**Survival of motor neuron-related-splicing factor 30 (Tdrd3) in Drosophila melanogaster [Q9VUH8]**

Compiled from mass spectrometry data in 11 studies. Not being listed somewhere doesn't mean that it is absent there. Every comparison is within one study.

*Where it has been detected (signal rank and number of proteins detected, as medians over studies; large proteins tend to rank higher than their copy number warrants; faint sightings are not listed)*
• testis  rank 1900 of 5700 (1 study)
• prepupa  rank 2500 of 6900 (1 study)
• head  rank 2500 of 5800 (2 studies, 2100 to 2900)
• larva  rank 2700 of 5000 (1 study)
• S2R+ cells  rank 2700 of 4200 (1 study)

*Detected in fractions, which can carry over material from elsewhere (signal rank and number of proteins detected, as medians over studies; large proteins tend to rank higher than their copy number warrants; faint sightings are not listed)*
• S2 cells, lipid droplets  rank 780 of 4100 (1 study)
• Kc167 cells, nucleus  rank 820 of 3600 (1 study)

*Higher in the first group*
• dissected guts of adult female Drosophila melanogaster | P. entomophila infection (16 h) vs uninfected | 1.6× (n=5)
• indirect flight muscles of adult Drosophila melanogaster | salm knockdown vs wild type | 2.2× (n=2)

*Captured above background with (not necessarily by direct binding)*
• anti-protein A pull-downs from cryo-milled Drosophila melanogaster embryos | NTAP-Ph pull-down vs mock pull-down | 3.5× (n=3)
• anti-GFP pull-downs from ovaries of transgenic Drosophila melanogaster flies | Vasa-GFP pull-down vs GFP alone | quantified only in Vasa (n=3)